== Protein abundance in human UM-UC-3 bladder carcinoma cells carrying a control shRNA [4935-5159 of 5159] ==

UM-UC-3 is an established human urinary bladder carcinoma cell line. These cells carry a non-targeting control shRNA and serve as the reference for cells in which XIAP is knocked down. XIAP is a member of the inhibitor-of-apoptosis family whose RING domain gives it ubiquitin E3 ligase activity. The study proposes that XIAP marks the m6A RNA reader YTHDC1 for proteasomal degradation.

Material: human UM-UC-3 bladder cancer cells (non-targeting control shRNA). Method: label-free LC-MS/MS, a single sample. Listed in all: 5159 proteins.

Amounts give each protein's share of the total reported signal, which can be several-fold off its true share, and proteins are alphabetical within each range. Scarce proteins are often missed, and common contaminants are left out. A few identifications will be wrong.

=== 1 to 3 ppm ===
  Isobutyryl-CoA dehydrogenase, mitochondrial (ACAD8)
  Probable inactive tRNA-specific adenosine deaminase-like protein 3 (ADAT3)
  Protein argonaute-1 (AGO1)
  A-kinase anchor protein 9 (AKAP9)
  Ankyrin repeat domain-containing protein 16 (ANKRD16)
  AT-rich interactive domain-containing protein 4B (ARID4B)
  V-type proton ATPase 116 kDa subunit a 1 (ATP6V0A1)
  UPF0415 protein C7orf25 (C7orf25)
  Cell cycle progression protein 1 (CCPG1)
  Centrosomal protein of 135 kDa (CEP135)
  Centrosomal protein of 290 kDa (CEP290)
  CDGSH iron-sulfur domain-containing protein 3, mitochondrial (CISD3)
  Carnitine O-acetyltransferase (CRAT)
  Protein disulfide isomerase CRELD2 (CRELD2)
  m7GpppN-mRNA hydrolase (DCP2)
  DnaJ homolog subfamily C member 16 (DNAJC16)
  Transcription factor E2F4 (E2F4)
  Band 4.1-like protein 1 (EPB41L1)
  Ephrin type-A receptor 8 (EPHA8)
  Exocyst complex component 6B (EXOC6B)
  FERM, ARHGEF and pleckstrin domain-containing protein 1 (FARP1)
  FAST kinase domain-containing protein 3, mitochondrial (FASTKD3)
  F-box only protein 21 (FBXO21)
  F-box only protein 9 (FBXO9)
  FGGY carbohydrate kinase domain-containing protein (FGGY)
  FH1/FH2 domain-containing protein 3 (FHOD3)
  Folylpolyglutamate synthase, mitochondrial (FPGS)
  GDP-fucose protein O-fucosyltransferase 4 (FUT11)
  GRIP and coiled-coil domain-containing protein 1 (GCC1)
  ARF GTPase-activating protein GIT2 (GIT2)
  Alpha-galactosidase A (GLA)
  mRNA export factor GLE1 (GLE1)
  Guanine nucleotide-binding protein G(i) subunit alpha-1 (GNAI1)
  Genetic suppressor element 1 (GSE1)
  PTB domain-containing engulfment adapter protein 1 (GULP1)
  HEAT repeat-containing protein 5A (HEATR5A)
  E3 ubiquitin-protein ligase HECTD3 (HECTD3)
  Protein HIRA (HIRA)
  Phosphatidylinositol 3,4,5-trisphosphate 5-phosphatase 2 (INPPL1)
  Interleukin-1 receptor-associated kinase 4 (IRAK4)
  Interferon-stimulated 20 kDa exonuclease-like 2 (ISG20L2)
  Histone acetyltransferase KAT5 (KAT5)
  Lysine-specific demethylase 5C (KDM5C)
  Dyslexia-associated protein KIAA0319-like protein (KIAA0319L)
  Kinesin-like protein KIF13A (KIF13A)
  Volume-regulated anion channel subunit LRRC8D (LRRC8D)
  Mitogen-activated protein kinase kinase kinase kinase 3 (MAP4K3)
  Target of rapamycin complex 2 subunit MAPKAP1 (MAPKAP1)
  Microtubule-associated protein RP/EB family member 2 (MAPRE2)
  Membrane-bound transcription factor site-2 protease (MBTPS2)
  Mediator of RNA polymerase II transcription subunit 29 (MED29)
  Mitotic deacetylase-associated SANT domain protein (MIDEAS)
  Target of rapamycin complex subunit LST8 (MLST8)
  Methionine-R-sulfoxide reductase B3 (MSRB3)
  Unconventional myosin-X (MYO10)
  Neuron navigator 1 (NAV1)
  Neuronal calcium sensor 1 (NCS1)
  Serine/threonine-protein kinase Nek6 (NEK6)
  NF-kappa-B inhibitor epsilon (NFKBIE)
  Glycylpeptide N-tetradecanoyltransferase 2 (NMT2)
  Nuclear receptor subfamily 2 group C member 1 (NR2C1)
  Histone-lysine N-methyltransferase NSD3 (NSD3)
  Tudor-interacting repair regulator protein (NUDT16L1)
  Diphosphoinositol polyphosphate phosphohydrolase 2 (NUDT4)
  Oligophrenin-1 (OPHN1)
  Oxysterol-binding protein-related protein 1 (OSBPL1A)
  POZ-, AT hook-, and zinc finger-containing protein 1 (PATZ1)
  Glucosaminyl-phosphatidylinositol-acyltransferase PIGW (PIGW)
  DNA polymerase subunit gamma-1 (POLG)
  Protein phosphatase 1 regulatory subunit 21 (PPP1R21)
  Serine/threonine-protein phosphatase 6 regulatory subunit 2 (PPP6R2)
  Lysosomal thioesterase PPT2 (PPT2)
  Serine/threonine-protein kinase D3 (PRKD3)
  Coiled-coil domain-containing protein R3HCC1L (R3HCC1L)
  Ral GTPase-activating protein subunit beta (RALGAPB)
  Ran-binding protein 10 (RANBP10)
  Putative RNA-binding protein 15B (RBM15B)
  RNA-binding protein 41 (RBM41)
  Retinol dehydrogenase 10 (RDH10)
  RILP-like protein 1 (RILPL1)
  E3 ubiquitin-protein ligase RLIM (RLIM)
  RING finger protein 141 (RNF141)
  Pseudouridylate synthase RPUSD4, mitochondrial (RPUSD4)
  Rotatin (RTTN)
  Protein Smaug homolog 1 (SAMD4A)
  Scm-like with four MBT domains protein 1 (SFMBT1)
  Protein SHQ1 homolog (SHQ1)
  Signal-induced proliferation-associated 1-like protein 1 (SIPA1L1)
  NAD-dependent protein deacetylase sirtuin-2 (SIRT2)
  NAD-dependent protein deacylase sirtuin-5, mitochondrial (SIRT5)
  Sorting nexin-21 (SNX21)
  Vinexin (SORBS3)
  Mitochondrial inner membrane m-AAA protease component paraplegin (SPG7)
  Sphingosine kinase 1 (SPHK1)
  Spindlin-1 (SPIN1)
  Protein spire homolog 1 (SPIRE1)
  Serine racemase (SRR)
  Stathmin-2 (STMN2)
  Syntaxin-binding protein 5 (STXBP5)
  Tapasin-related protein (TAPBPL)
  Transcription factor E2-alpha (TCF3)
  Tudor domain-containing protein 3 (TDRD3)
  Transmembrane protein 120A (TMEM120A)
  Transmembrane protein 41A (TMEM41A)
  DNA topoisomerase 3-alpha (TOP3A)
  tRNA-splicing endonuclease subunit Sen54 (TSEN54)
  Tetratricopeptide repeat protein 21B (TTC21B)
  Tubulin beta 8B (TUBB8B)
  RING finger protein 37 (UBOX5)
  Ventricular zone-expressed PH domain-containing protein homolog 1 (VEPH1)
  Vacuole membrane protein 1 (VMP1)
  Intermembrane lipid transfer protein VPS13B (VPS13B)
  WD repeat-containing protein 81 (WDR81)
  Zinc finger and BTB domain-containing protein 11 (ZBTB11)
  Zinc finger CCHC domain-containing protein 3 (ZCCHC3)
  Zinc finger MIZ domain-containing protein 2 (ZMIZ2)
  Zinc finger protein 592 (ZNF592)
  Zinc finger protein 830 (ZNF830)

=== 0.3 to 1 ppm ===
  Protein ABHD13 (ABHD13)
  Tyrosine-protein kinase ABL1 (ABL1)
  Ankyrin-2 (ANK2)
  Annexin A13 (ANXA13)
  Gamma-secretase subunit APH-1A (APH1A)
  DNA dC->dU-editing enzyme APOBEC-3G (APOBEC3G)
  Serine/threonine-protein kinase A-Raf (ARAF)
  Argininosuccinate lyase (ASL)
  Plasma membrane calcium-transporting ATPase 1 (ATP2B1)
  Plasma membrane calcium-transporting ATPase 3 (ATP2B3)
  Breakpoint cluster region protein (BCR)
  Protein bicaudal D homolog 1 (BICD1)
  Biogenesis of lysosome-related organelles complex 1 subunit 6 (BLOC1S6)
  Bromodomain-containing protein 3 (BRD3)
  F-box/WD repeat-containing protein 1A (BTRC)
  Uncharacterized protein C19orf47 (C19orf47)
  Bombesin receptor-activated protein C6orf89 (C6orf89)
  Calmodulin-regulated spectrin-associated protein 2 (CAMSAP2)
  Caspase-2 (CASP2)
  Serine/threonine-protein kinase MRCK alpha (CDC42BPA)
  Cyclin-dependent kinase 19 (CDK19)
  Chromodomain-helicase-DNA-binding protein 2 (CHD2)
  Chondroitin sulfate glucuronyltransferase (CHPF2)
  Carbohydrate sulfotransferase 11 (CHST11)
  H(+)/Cl(-) exchange transporter 7 (CLCN7)
  CAP-Gly domain-containing linker protein 2 (CLIP2)
  Clathrin heavy chain 2 (CLTCL1)
  Cytohesin-1 (CYTH1)
  DENN domain-containing protein 5B (DENND5B)
  Dehydrogenase/reductase SDR family member 13 (DHRS13)
  Divergent protein kinase domain 2A (DIPK2A)
  Dedicator of cytokinesis protein 1 (DOCK1)
  Dedicator of cytokinesis protein 10 (DOCK10)
  Probable C-mannosyltransferase DPY19L4 (DPY19L4)
  EH domain-binding protein 1 (EHBP1)
  F-box only protein 28 (FBXO28)
  F-box/SPRY domain-containing protein 1 (FBXO45)
  Formin-binding protein 1-like (FNBP1L)
  Forkhead box protein P4 (FOXP4)
  FYVE and coiled-coil domain-containing protein 1 (FYCO1)
  Glutathione hydrolase 7 (GGT7)
  Guanine nucleotide-binding protein subunit alpha-12 (GNA12)
  Guanine nucleotide-binding protein subunit alpha-15 (GNA15)
  G patch domain-containing protein 1 (GPATCH1)
  G protein-regulated inducer of neurite outgrowth 1 (GPRIN1)
  G-protein-signaling modulator 1 (GPSM1)
  Hereditary hemochromatosis protein (HFE)
  Homer protein homolog 3 (HOMER3)
  Inhibitor of growth protein 5 (ING5)
  Inositol 1,4,5-trisphosphate-gated calcium channel ITPR2 (ITPR2)
  Mast/stem cell growth factor receptor Kit (KIT)
  Ragulator complex protein LAMTOR5 (LAMTOR5)
  La-related protein 1B (LARP1B)
  Endoplasmic reticulum junction formation protein lunapark (LNPK)
  Leupaxin (LPXN)
  Microtubule-associated serine/threonine-protein kinase 4 (MAST4)
  DNA helicase MCM8 (MCM8)
  Mitochondrial fission factor (MFF)
  Methionyl-tRNA formyltransferase, mitochondrial (MTFMT)
  H/ACA ribonucleoprotein complex non-core subunit NAF1 (NAF1)
  NK-tumor recognition protein (NKTR)
  NLR family member X1 (NLRX1)
  Nuclear exosome regulator NRDE2 (NRDE2)
  [Pyruvate dehydrogenase (acetyl-transferring)] kinase isozyme 1, mitochondrial (PDK1)
  Protein kinase C delta type (PRKCD)
  Exopolyphosphatase PRUNE1 (PRUNE1)
  Presenilin-2 (PSEN2)
  Prostate tumor-overexpressed gene 1 protein (PTOV1)
  tRNA pseudouridine synthase Pus10 (PUS10)
  Glycogen phosphorylase, muscle form (PYGM)
  Ras-related protein Rab-7L1 (RAB29)
  Ras-related protein Rab-43 (RAB43)
  Ras-related protein Rap-2a (RAP2A)
  Chaperone Ric-8B (RIC8B)
  Regulator of MON1-CCZ1 complex (RMC1)
  E3 ubiquitin-protein ligase RNF10 (RNF10)
  E3 ubiquitin-protein ligase RNF123 (RNF123)
  E3 ubiquitin-protein ligase RNF31 (RNF31)
  Putative RNA polymerase II subunit B1 CTD phosphatase RPAP2 (RPAP2)
  Ribosomal protein S6 kinase alpha-5 (RPS6KA5)
  Ras-responsive element-binding protein 1 (RREB1)
  RUS family member 1 (RUSF1)
  Sterile alpha motif domain-containing protein 9-like (SAMD9L)
  E3 ubiquitin-protein ligase SHPRH (SHPRH)
  Sugar transporter SWEET1 (SLC50A1)
  Mothers against decapentaplegic homolog 1 (SMAD1)
  Afadin- and alpha-actinin-binding protein (SSX2IP)
  TBC1 domain family member 10A (TBC1D10A)
  T-complex protein 11-like protein 1 (TCP11L1)
  DNA topoisomerase 3-beta-1 (TOP3B)
  TNF receptor-associated factor 1 (TRAF1)
  TSC22 domain family protein 4 (TSC22D4)
  Tetratricopeptide repeat protein 17 (TTC17)
  Ubiquitin-conjugating enzyme E2 E1 (UBE2E1)
  UDP-glucose:glycoprotein glucosyltransferase 2 (UGGT2)
  E3 ubiquitin-protein ligase UHRF2 (UHRF2)
  Protein unc-119 homolog A (UNC119)
  WD repeat-containing protein 47 (WDR47)
  YY1-associated factor 2 (YAF2)
  YTH domain-containing protein 1 (YTHDC1)
  Zinc finger and BTB domain-containing protein 40 (ZBTB40)
  Zinc finger protein 280D (ZNF280D)

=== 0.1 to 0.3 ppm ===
  Lysosomal alpha-glucosidase (GAA)
  N-acetylgalactosamine-6-sulfatase (GALNS)
  Mannosyl-oligosaccharide 1,2-alpha-mannosidase IA (MAN1A1)
  Microtubule-associated serine/threonine-protein kinase 2 (MAST2)
  Protein kinase C epsilon type (PRKCE)